## At2g19870 rRNA methyltransferase 1, mitochondrial in Arabidopsis thaliana

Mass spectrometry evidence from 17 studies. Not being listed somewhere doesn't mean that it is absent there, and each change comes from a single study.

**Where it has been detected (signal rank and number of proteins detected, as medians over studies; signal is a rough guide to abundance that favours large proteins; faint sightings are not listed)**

- seedling; rank 2400 of 5800 (7 studies, 1200 to 3600)
- whole plant; rank 2900 of 4600 (4 studies, 1600 to 4000)
- shoot; rank 3100 of 4800 (2 studies, 2200 to 4100)

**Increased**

- shoots of Arabidopsis thaliana seedlings; 48 h phosphate resupply vs continued phosphate starvation: 3.6x (n=4)
- Arabidopsis thaliana plants; nitrogen starvation vs control with nitrogen, in atg5 knockout: 1.5x (n=4)

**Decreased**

- Arabidopsis thaliana Col-0 plants; carbon starvation vs control with carbon: 1.5x (n=4)
- Arabidopsis thaliana plants; carbon starvation vs control with carbon, in atg5 knockout: 2.2x (n=4)
- Arabidopsis thaliana plants; carbon starvation vs control with carbon, in atg7 knockout: 1.6x (n=4)
- Arabidopsis thaliana plants; carbon starvation vs control with carbon, in atg8 nine-gene mutant: 1.8x (n=4)

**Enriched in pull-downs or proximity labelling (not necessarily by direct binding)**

- anti-HA pull-downs from mitochondria purified from Arabidopsis thaliana; mtIF3-HA pull-down vs wild-type control pull-down: quantified only in mtIF3-HA (n=2)
- streptavidin pull-downs from 10-day-old Arabidopsis thaliana seedlings; PININ-TurboID vs TurboID-YFP control: 3.1x (n=3)
- streptavidin pull-downs from 10-day-old Arabidopsis thaliana seedlings; SR45-TurboID vs TurboID-YFP control: quantified only in SR45-TurboID (n=3)
- anti-GFP pull-downs from total extracts of 10-day-old Arabidopsis thaliana seedlings; ACINUS-VENUS-TurboID pull-down vs YFP-TurboID control pull-down: 2.6x (n=3)
- streptavidin pull-downs from biotin-treated Arabidopsis thaliana seedlings expressing TurboID fusions; RSB-TurboID pull-down vs YFP-TurboID control: quantified only in RSB-TD (n=3)